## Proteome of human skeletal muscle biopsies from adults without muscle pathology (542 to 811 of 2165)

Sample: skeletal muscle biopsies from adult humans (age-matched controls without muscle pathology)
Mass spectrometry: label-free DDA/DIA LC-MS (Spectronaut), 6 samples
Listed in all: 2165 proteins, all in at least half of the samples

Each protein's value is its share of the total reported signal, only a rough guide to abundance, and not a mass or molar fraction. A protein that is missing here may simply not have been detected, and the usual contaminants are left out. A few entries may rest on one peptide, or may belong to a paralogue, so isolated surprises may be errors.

| rank | gene | protein name | abundance (ppm) | found in |
| --- | --- | --- | --- | --- |
| 542 | PPP2R2A | Serine/threonine-protein phosphatase 2A 55 kDa regulatory subunit B alpha isoform | 32 | 6/6 |
| 543 | ARFGEF3 | Brefeldin A-inhibited guanine nucleotide-exchange protein 3 | 32 | 6/6 |
| 544 | CPT1B | Carnitine O-palmitoyltransferase 1, muscle isoform | 32 | 6/6 |
| 545 | MAPT | Microtubule-associated protein tau | 31 | 6/6 |
| 546 | HSPB3 | Heat shock protein beta-3 | 31 | 6/6 |
| 547 | SGCD | Delta-sarcoglycan | 31 | 6/6 |
| 548 | RAP1B | Ras-related protein Rap-1b | 31 | 6/6 |
| 549 | MICOS10 | MICOS complex subunit MIC10 | 31 | 6/6 |
| 550 | PSMA3 | Proteasome subunit alpha type-3 | 31 | 6/6 |
| 551 | RPSA | Small ribosomal subunit protein uS2 | 31 | 6/6 |
| 552 | PCBD1 | Pterin-4-alpha-carbinolamine dehydratase | 30 | 6/6 |
| 553 | DSTN | Destrin | 30 | 6/6 |
| 554 | MT-ND1 | NADH-ubiquinone oxidoreductase chain 1 | 30 | 6/6 |
| 555 | GSTZ1 | Maleylacetoacetate isomerase | 30 | 6/6 |
| 556 | CAP2 | Adenylyl cyclase-associated protein 2 | 30 | 6/6 |
| 557 | DMD | Dystrophin | 30 | 6/6 |
| 558 | SOD1 | Superoxide dismutase [Cu-Zn] | 30 | 6/6 |
| 559 | SNTB2 | Beta-2-syntrophin | 30 | 6/6 |
| 560 | ADH1B | All-trans-retinol dehydrogenase [NAD(+)] ADH1B | 29 | 6/6 |
| 561 | RPS28 | Small ribosomal subunit protein eS28 | 29 | 6/6 |
| 562 | MYL5 | Myosin light chain 5 | 29 | 6/6 |
| 563 | YWHAZ | 14-3-3 protein zeta/delta | 29 | 6/6 |
| 564 | DGLUCY | D-glutamate cyclase, mitochondrial | 29 | 5/6 |
| 565 | MAPK3 | Mitogen-activated protein kinase 3 | 29 | 5/6 |
| 566 | CAB39 | Calcium-binding protein 39 | 29 | 6/6 |
| 567 | RBP4 | Retinol-binding protein 4 | 29 | 5/6 |
| 568 | GPD1L | Glycerol-3-phosphate dehydrogenase 1-like protein | 29 | 6/6 |
| 569 | PHKB | Phosphorylase b kinase regulatory subunit beta | 29 | 6/6 |
| 570 | RTN3 | Reticulon-3 | 29 | 6/6 |
| 571 | PCBP1 | Poly(rC)-binding protein 1 | 29 | 6/6 |
| 572 | GPX4 | Phospholipid hydroperoxide glutathione peroxidase GPX4 | 29 | 6/6 |
| 573 | CBR1 | Carbonyl reductase [NADPH] 1 | 29 | 6/6 |
| 574 | NAP1L4 | Nucleosome assembly protein 1-like 4 | 29 | 6/6 |
| 575 | ASPM | Abnormal spindle-like microcephaly-associated protein | 29 | 6/6 |
| 576 | PREP | Prolyl endopeptidase | 29 | 6/6 |
| 577 | RUVBL2 | RuvB-like 2 | 29 | 6/6 |
| 578 | RPL27 | Large ribosomal subunit protein eL27 | 29 | 6/6 |
| 579 | COL15A1 | Collagen alpha-1(XV) chain | 28 | 6/6 |
| 580 | RPL4 | Large ribosomal subunit protein uL4 | 28 | 6/6 |
| 581 | ANKRD17 | Ankyrin repeat domain-containing protein 17 | 28 | 6/6 |
| 582 | HEBP2 | Heme-binding protein 2 | 28 | 6/6 |
| 583 | ERLIN2 | Erlin-2 | 28 | 6/6 |
| 584 | RPN1 | Dolichyl-diphosphooligosaccharide--protein glycosyltransferase subunit 1 | 28 | 6/6 |
| 585 | RPL8 | Large ribosomal subunit protein uL2 | 28 | 6/6 |
| 586 | RAD23B | UV excision repair protein RAD23 homolog B | 28 | 6/6 |
| 587 | STIM1 | Stromal interaction molecule 1 | 28 | 6/6 |
| 588 | TMEM182 | Transmembrane protein 182 | 28 | 6/6 |
| 589 | CD36 | Platelet glycoprotein 4 | 28 | 6/6 |
| 590 | ART3 | Ecto-ADP-ribosyltransferase 3 | 28 | 6/6 |
| 591 | UBA1 | Ubiquitin-like modifier-activating enzyme 1 | 28 | 6/6 |
| 592 | GRB2 | Growth factor receptor-bound protein 2 | 28 | 6/6 |
| 593 | KNTC1 | Kinetochore-associated protein 1 | 28 | 6/6 |
| 594 | DENR | Density-regulated protein | 28 | 6/6 |
| 595 | DBI | Acyl-CoA-binding protein | 28 | 6/6 |
| 596 | PSMC2 | 26S proteasome regulatory subunit 7 | 28 | 6/6 |
| 597 | NDUFS8 | NADH dehydrogenase [ubiquinone] iron-sulfur protein 8, mitochondrial | 28 | 6/6 |
| 598 | RPLP0 | Large ribosomal subunit protein uL10 | 28 | 6/6 |
| 599 | PCBD2 | Pterin-4-alpha-carbinolamine dehydratase 2 | 27 | 6/6 |
| 600 | TAGLN2 | Transgelin-2 | 27 | 6/6 |
| 601 | SLC4A1 | Band 3 anion transport protein | 27 | 6/6 |
| 602 | NCL | Nucleolin | 27 | 6/6 |
| 603 | RAB7A | Ras-related protein Rab-7a | 27 | 6/6 |
| 604 | ASPH | Aspartyl/asparaginyl beta-hydroxylase | 27 | 6/6 |
| 605 | EPM2A | Laforin | 27 | 6/6 |
| 606 | MAPK12 | Mitogen-activated protein kinase 12 | 27 | 6/6 |
| 607 | JPH2 | Junctophilin-2 | 27 | 6/6 |
| 608 | PLIN5 | Perilipin-5 | 27 | 6/6 |
| 609 | DCXR | L-xylulose reductase | 27 | 6/6 |
| 610 | CAND2 | Cullin-associated NEDD8-dissociated protein 2 | 27 | 6/6 |
| 611 | DDX39B | Spliceosome RNA helicase DDX39B | 27 | 6/6 |
| 612 | CAP1 | Adenylyl cyclase-associated protein 1 | 27 | 6/6 |
| 613 | FAU | Ubiquitin-like FUBI-ribosomal protein eS30 fusion protein | 27 | 6/6 |
| 614 | RPS6 | Small ribosomal subunit protein eS6 | 27 | 6/6 |
| 615 | CNN1 | Calponin-1 | 27 | 6/6 |
| 616 | RPL10A | Large ribosomal subunit protein uL1 | 27 | 6/6 |
| 617 | CACNB3 | Voltage-dependent L-type calcium channel subunit beta-3 | 27 | 6/6 |
| 618 | LRPPRC | Leucine-rich PPR motif-containing protein, mitochondrial | 26 | 6/6 |
| 619 | MT-ND2 | NADH-ubiquinone oxidoreductase chain 2 | 26 | 6/6 |
| 620 | NID2 | Nidogen-2 | 26 | 6/6 |
| 621 | SYNPO | Synaptopodin | 26 | 6/6 |
| 622 | GSPT2 | Eukaryotic peptide chain release factor GTP-binding subunit ERF3B | 26 | 5/6 |
| 623 | PPP1CB | Serine/threonine-protein phosphatase PP1-beta catalytic subunit | 26 | 6/6 |
| 624 | RPS26 | Small ribosomal subunit protein eS26 | 26 | 6/6 |
| 625 | FLNA | Filamin-A | 26 | 6/6 |
| 626 | TTR | Transthyretin | 26 | 6/6 |
| 627 | BTF3L4 | Transcription factor BTF3 homolog 4 | 26 | 6/6 |
| 628 | CAMK2B | Calcium/calmodulin-dependent protein kinase type II subunit beta | 26 | 6/6 |
| 629 | COL5A1 | Collagen alpha-1(V) chain | 26 | 5/6 |
| 630 | CCT2 | T-complex protein 1 subunit beta | 26 | 6/6 |
| 631 | ADH5 | Alcohol dehydrogenase class-3 | 26 | 6/6 |
| 632 | NID1 | Nidogen-1 | 25 | 6/6 |
| 633 | GYS1 | Glycogen [starch] synthase, muscle | 25 | 6/6 |
| 634 | TECR | Very-long-chain enoyl-CoA reductase | 25 | 6/6 |
| 635 | PSMC1 | 26S proteasome regulatory subunit 4 | 25 | 6/6 |
| 636 | MTCH2 | Mitochondrial carrier homolog 2 | 25 | 6/6 |
| 637 | PPP1CA | Serine/threonine-protein phosphatase PP1-alpha catalytic subunit | 25 | 6/6 |
| 638 | CCT7 | T-complex protein 1 subunit eta | 25 | 6/6 |
| 639 | DPT | Dermatopontin | 25 | 6/6 |
| 640 | GNMT | Glycine N-methyltransferase | 25 | 6/6 |
| 641 | HSPA5 | Endoplasmic reticulum chaperone BiP | 25 | 6/6 |
| 642 | EIF5 | Eukaryotic translation initiation factor 5 | 25 | 6/6 |
| 643 | RPS14 | Small ribosomal subunit protein uS11 | 24 | 6/6 |
| 644 | SERPINB6 | Serpin B6 | 24 | 6/6 |
| 645 | HINT1 | Adenosine 5'-monophosphoramidase HINT1 | 24 | 6/6 |
| 646 | CKB | Creatine kinase B-type | 24 | 6/6 |
| 647 | ACOT13 | Acyl-coenzyme A thioesterase 13 | 24 | 6/6 |
| 648 | ADH1C | Alcohol dehydrogenase 1C | 24 | 6/6 |
| 649 | FSCN1 | Fascin | 24 | 5/6 |
| 650 | TUBA3C/TUBA3D | Tubulin alpha-3C chain | 24 | 6/6 |
| 651 | PAICS | Bifunctional phosphoribosylaminoimidazole carboxylase/phosphoribosylaminoimidazole succinocarboxamide synthetase | 24 | 6/6 |
| 652 | TXNDC17 | Thioredoxin domain-containing protein 17 | 24 | 6/6 |
| 653 | PDAP1 | 28 kDa heat- and acid-stable phosphoprotein | 24 | 6/6 |
| 654 | MAP2K6 | Dual specificity mitogen-activated protein kinase kinase 6 | 24 | 6/6 |
| 655 | SGCA | Alpha-sarcoglycan | 23 | 6/6 |
| 656 | FABP4 | Fatty acid-binding protein, adipocyte | 23 | 6/6 |
| 657 | NDUFS6 | NADH dehydrogenase [ubiquinone] iron-sulfur protein 6, mitochondrial | 23 | 6/6 |
| 658 | ALDH2 | Aldehyde dehydrogenase, mitochondrial | 23 | 6/6 |
| 659 | RACK1 | Small ribosomal subunit protein RACK1 | 23 | 6/6 |
| 660 | ENDOD1 | Endonuclease domain-containing 1 protein | 23 | 6/6 |
| 661 | RPL15 | Large ribosomal subunit protein eL15 | 23 | 6/6 |
| 662 | XIRP1 | Xin actin-binding repeat-containing protein 1 | 23 | 6/6 |
| 663 | RPL12 | Large ribosomal subunit protein uL11 | 23 | 6/6 |
| 664 | ENDOG | Endonuclease G, mitochondrial | 23 | 6/6 |
| 665 | RBMX | RNA-binding motif protein, X chromosome | 23 | 6/6 |
| 666 | DYNLT5 | Dynein light chain Tctex-type 5 | 23 | 6/6 |
| 667 | IDI2 | Isopentenyl-diphosphate delta-isomerase 2 | 23 | 6/6 |
| 668 | RPL22 | Large ribosomal subunit protein eL22 | 23 | 6/6 |
| 669 | GBE1 | 1,4-alpha-glucan-branching enzyme | 23 | 6/6 |
| 670 | PRELP | Prolargin | 23 | 6/6 |
| 671 | AOC3 | Amine oxidase [copper-containing] 3 | 23 | 6/6 |
| 672 | EARS2 | Nondiscriminating glutamyl-tRNA synthetase EARS2, mitochondrial | 23 | 5/6 |
| 673 | RPS24 | Small ribosomal subunit protein eS24 | 23 | 6/6 |
| 674 | BLMH | Bleomycin hydrolase | 23 | 6/6 |
| 675 | MAP1LC3B2/MAP1LC3B/MAP1LC3A | Microtubule-associated protein 1 light chain 3 beta 2 | 23 | 6/6 |
| 676 | PGRMC2 | Membrane-associated progesterone receptor component 2 | 23 | 6/6 |
| 677 | PSMA2 | Proteasome subunit alpha type-2 | 23 | 6/6 |
| 678 | PBXIP1 | Pre-B-cell leukemia transcription factor-interacting protein 1 | 23 | 6/6 |
| 679 | RPS2 | Small ribosomal subunit protein uS5 | 23 | 6/6 |
| 680 | HSD17B10 | 3-hydroxyacyl-CoA dehydrogenase type-2 | 23 | 6/6 |
| 681 | PRKAG1 | 5'-AMP-activated protein kinase subunit gamma-1 | 23 | 6/6 |
| 682 | NDUFB7 | NADH dehydrogenase [ubiquinone] 1 beta subcomplex subunit 7 | 22 | 6/6 |
| 683 | BZW2 | eIF5-mimic protein 1 | 22 | 6/6 |
| 684 | HP | Haptoglobin | 22 | 6/6 |
| 685 | VAPA | Vesicle-associated membrane protein-associated protein A | 22 | 6/6 |
| 686 | FGA | Fibrinogen alpha chain | 22 | 6/6 |
| 687 | RAB5A | Ras-related protein Rab-5A | 22 | 6/6 |
| 688 | UBE2M | NEDD8-conjugating enzyme Ubc12 | 22 | 6/6 |
| 689 | TUBB2A | Tubulin beta-2A chain | 22 | 6/6 |
| 690 | RPL21 | Large ribosomal subunit protein eL21 | 22 | 6/6 |
| 691 | TMEM11 | Transmembrane protein 11, mitochondrial | 22 | 6/6 |
| 692 | RPL38 | Large ribosomal subunit protein eL38 | 22 | 6/6 |
| 693 | UBAC1 | Ubiquitin-associated domain-containing protein 1 | 22 | 6/6 |
| 694 | VTN | Vitronectin | 22 | 6/6 |
| 695 | SLC25A20 | Mitochondrial carnitine/acylcarnitine carrier protein | 22 | 6/6 |
| 696 | C4orf54 | Uncharacterized protein C4orf54 | 22 | 5/6 |
| 697 | PGK2 | Phosphoglycerate kinase 2 | 22 | 6/6 |
| 698 | DYNLL2 | Dynein light chain 2, cytoplasmic | 22 | 6/6 |
| 699 | NTMT1 | N-terminal Xaa-Pro-Lys N-methyltransferase 1 | 22 | 6/6 |
| 700 | PSMB5 | Proteasome subunit beta type-5 | 22 | 6/6 |
| 701 | CSE1L | Exportin-2 | 21 | 6/6 |
| 702 | DDAH2 | Putative hydrolase DDAH2 | 21 | 6/6 |
| 703 | ALDH1L1 | Cytosolic 10-formyltetrahydrofolate dehydrogenase | 21 | 6/6 |
| 704 | RAB26 | Ras-related protein Rab-26 | 21 | 4/6 |
| 705 | ANXA11 | Annexin A11 | 21 | 6/6 |
| 706 | RAB14 | Ras-related protein Rab-14 | 21 | 6/6 |
| 707 | PRDX4 | Peroxiredoxin-4 | 21 | 6/6 |
| 708 | COQ7 | NADPH-dependent 3-demethoxyubiquinone 3-hydroxylase, mitochondrial | 21 | 6/6 |
| 709 | FTH1 | Ferritin heavy chain | 21 | 6/6 |
| 710 | IGKV3-15 | Immunoglobulin kappa variable 3-15 | 21 | 5/6 |
| 711 | MTHFD1 | C-1-tetrahydrofolate synthase, cytoplasmic | 21 | 6/6 |
| 712 | NRAS/KRAS | GTPase NRas | 21 | 6/6 |
| 713 | HSD17B8 | (3R)-3-hydroxyacyl-CoA dehydrogenase | 21 | 6/6 |
| 714 | FGB | Fibrinogen beta chain | 21 | 6/6 |
| 715 | SGCG | Gamma-sarcoglycan | 21 | 6/6 |
| 716 | SDHC | Succinate dehydrogenase cytochrome b560 subunit, mitochondrial | 21 | 6/6 |
| 717 | MICOS13 | MICOS complex subunit MIC13 | 21 | 6/6 |
| 718 | RPL7A | Large ribosomal subunit protein eL8 | 21 | 6/6 |
| 719 | TST | Thiosulfate sulfurtransferase | 21 | 6/6 |
| 720 | MYLK2 | Myosin light chain kinase 2, skeletal/cardiac muscle | 21 | 6/6 |
| 721 | SSBP1 | Single-stranded DNA-binding protein, mitochondrial | 21 | 6/6 |
| 722 | VTA1 | Vacuolar protein sorting-associated protein VTA1 homolog | 21 | 6/6 |
| 723 | CALU | Calumenin | 20 | 6/6 |
| 724 | C1QBP | Complement component 1 Q subcomponent-binding protein, mitochondrial | 20 | 6/6 |
| 725 | PDHX | Pyruvate dehydrogenase protein X component, mitochondrial | 20 | 6/6 |
| 726 | NT5C3A | Cytosolic 5'-nucleotidase 3A | 20 | 6/6 |
| 727 | ACY1 | Aminoacylase-1 | 20 | 6/6 |
| 728 | MYPN | Myopalladin | 20 | 6/6 |
| 729 | USP14 | Ubiquitin carboxyl-terminal hydrolase 14 | 20 | 6/6 |
| 730 | PLGRKT | Plasminogen receptor (KT) | 20 | 6/6 |
| 731 | COX8A | Cytochrome c oxidase subunit 8A, mitochondrial | 20 | 6/6 |
| 732 | MT-ND5 | NADH-ubiquinone oxidoreductase chain 5 | 20 | 6/6 |
| 733 | RPL29 | Large ribosomal subunit protein eL29 | 20 | 6/6 |
| 734 | PSMD8 | 26S proteasome non-ATPase regulatory subunit 8 | 20 | 6/6 |
| 735 | PSMA6 | Proteasome subunit alpha type-6 | 20 | 6/6 |
| 736 | RPL26 | Large ribosomal subunit protein uL24 | 20 | 6/6 |
| 737 | HNRNPDL | Heterogeneous nuclear ribonucleoprotein D-like | 20 | 6/6 |
| 738 | HAGH | Hydroxyacylglutathione hydrolase, mitochondrial | 20 | 6/6 |
| 739 | CDR2 | Cerebellar degeneration-related protein 2 | 20 | 5/6 |
| 740 | S100A4 | Protein S100-A4 | 20 | 6/6 |
| 741 | TLN1 | Talin-1 | 20 | 6/6 |
| 742 | CPA3 | Mast cell carboxypeptidase A | 20 | 6/6 |
| 743 | TPP2 | Tripeptidyl-peptidase 2 | 20 | 6/6 |
| 744 | CRYZ | Quinone oxidoreductase | 20 | 6/6 |
| 745 | UBL5 | Ubiquitin-like protein 5 | 20 | 6/6 |
| 746 | C3 | Complement C3 | 20 | 6/6 |
| 747 | GLOD4 | Glyoxalase domain-containing protein 4 | 20 | 6/6 |
| 748 | RPL35 | Large ribosomal subunit protein uL29 | 20 | 6/6 |
| 749 | SYPL1 | Synaptophysin-like protein 1 | 19 | 6/6 |
| 750 | PGD | 6-phosphogluconate dehydrogenase, decarboxylating | 19 | 6/6 |
| 751 | NDUFB6 | NADH dehydrogenase [ubiquinone] 1 beta subcomplex subunit 6 | 19 | 6/6 |
| 752 | L2HGDH | L-2-hydroxyglutarate dehydrogenase, mitochondrial | 19 | 6/6 |
| 753 | EIF4E | Eukaryotic translation initiation factor 4E | 19 | 6/6 |
| 754 | TGFBI | Transforming growth factor-beta-induced protein ig-h3 | 19 | 6/6 |
| 755 | CASQ2 | Calsequestrin-2 | 19 | 6/6 |
| 756 | HSPB7 | Heat shock protein beta-7 | 19 | 6/6 |
| 757 | COL5A3 | Collagen alpha-3(V) chain | 19 | 6/6 |
| 758 | PGM5 | Phosphoglucomutase-like protein 5 | 19 | 6/6 |
| 759 | IGHA1 | Immunoglobulin heavy constant alpha 1 | 19 | 6/6 |
| 760 | TRAP1 | Heat shock protein 75 kDa, mitochondrial | 19 | 6/6 |
| 761 | SMTNL2 | Smoothelin-like protein 2 | 19 | 6/6 |
| 762 | PA2G4 | Proliferation-associated protein 2G4 | 19 | 6/6 |
| 763 | IGKV3-20 | Immunoglobulin kappa variable 3-20 | 19 | 6/6 |
| 764 | RPS8 | Small ribosomal subunit protein eS8 | 19 | 6/6 |
| 765 | TWF2 | Twinfilin-2 | 19 | 6/6 |
| 766 | MAP2K2 | Dual specificity mitogen-activated protein kinase kinase 2 | 19 | 6/6 |
| 767 | RAD23A | UV excision repair protein RAD23 homolog A | 19 | 6/6 |
| 768 | STOM | Stomatin | 19 | 6/6 |
| 769 | ADRM1 | Proteasomal ubiquitin receptor ADRM1 | 19 | 6/6 |
| 770 | HNRNPR | Heterogeneous nuclear ribonucleoprotein R | 19 | 6/6 |
| 771 | YBX1 | Y-box-binding protein 1 | 19 | 6/6 |
| 772 | SORBS1 | Sorbin and SH3 domain-containing protein 1 | 19 | 6/6 |
| 773 | RPL19 | Large ribosomal subunit protein eL19 | 18 | 6/6 |
| 774 | SCO1 | Protein SCO1 homolog, mitochondrial | 18 | 6/6 |
| 775 | GHITM | Growth hormone-inducible transmembrane protein | 18 | 6/6 |
| 776 | RPL36 | Large ribosomal subunit protein eL36 | 18 | 6/6 |
| 777 | ARHGDIA | Rho GDP-dissociation inhibitor 1 | 18 | 6/6 |
| 778 | RPL31 | Large ribosomal subunit protein eL31 | 18 | 6/6 |
| 779 | RSU1 | Ras suppressor protein 1 | 18 | 6/6 |
| 780 | EIF2S1 | Eukaryotic translation initiation factor 2 subunit 1 | 18 | 6/6 |
| 781 | FGG | Fibrinogen gamma chain | 18 | 6/6 |
| 782 | TUBA8 | Tubulin alpha-8 chain | 18 | 6/6 |
| 783 | MCU | Calcium uniporter protein, mitochondrial | 18 | 6/6 |
| 784 | MPI | Mannose-6-phosphate isomerase | 18 | 6/6 |
| 785 | CACNA1S | Voltage-dependent L-type calcium channel subunit alpha-1S | 18 | 6/6 |
| 786 | ME1 | NADP-dependent malic enzyme | 18 | 6/6 |
| 787 | ECI2 | Enoyl-CoA delta isomerase 2 | 18 | 6/6 |
| 788 | AKR1C1 | Aldo-keto reductase family 1 member C1 | 18 | 6/6 |
| 789 | CLIC5 | Chloride intracellular channel protein 5 | 18 | 6/6 |
| 790 | ERP29 | Endoplasmic reticulum resident protein 29 | 18 | 6/6 |
| 791 | UBE2D1 | Ubiquitin-conjugating enzyme E2 D1 | 18 | 6/6 |
| 792 | CAPNS1 | Calpain small subunit 1 | 18 | 6/6 |
| 793 | ARF1 | ADP-ribosylation factor 1 | 18 | 6/6 |
| 794 | SDHD | Succinate dehydrogenase [ubiquinone] cytochrome b small subunit, mitochondrial | 18 | 5/6 |
| 795 | MYO1C | Unconventional myosin-Ic | 18 | 6/6 |
| 796 | ISOC2 | Isochorismatase domain-containing protein 2 | 18 | 6/6 |
| 797 | IDH3B | Isocitrate dehydrogenase [NAD] subunit beta, mitochondrial | 18 | 6/6 |
| 798 | NAMPT | Nicotinamide phosphoribosyltransferase | 18 | 6/6 |
| 799 | IDH1 | Isocitrate dehydrogenase [NADP] cytoplasmic | 18 | 6/6 |
| 800 | TPM4 | Tropomyosin alpha-4 chain | 18 | 6/6 |
| 801 | DEPTOR | DEP domain-containing mTOR-interacting protein | 18 | 6/6 |
| 802 | RALA | Ras-related protein Ral-A | 17 | 6/6 |
| 803 | ATIC | Bifunctional purine biosynthesis protein ATIC | 17 | 6/6 |
| 804 | PSMA7 | Proteasome subunit alpha type-7 | 17 | 6/6 |
| 805 | RPS7 | Small ribosomal subunit protein eS7 | 17 | 6/6 |
| 806 | CACNG1 | Voltage-dependent calcium channel gamma-1 subunit | 17 | 6/6 |
| 807 | RAB10 | Ras-related protein Rab-10 | 17 | 6/6 |
| 808 | DNM1L | Dynamin-1-like protein | 17 | 6/6 |
| 809 | OXSR1 | Serine/threonine-protein kinase OSR1 | 17 | 6/6 |
| 810 | EPHX1 | Epoxide hydrolase 1 | 17 | 6/6 |
| 811 | UFD1 | Ubiquitin recognition factor in ER-associated degradation protein 1 | 17 | 6/6 |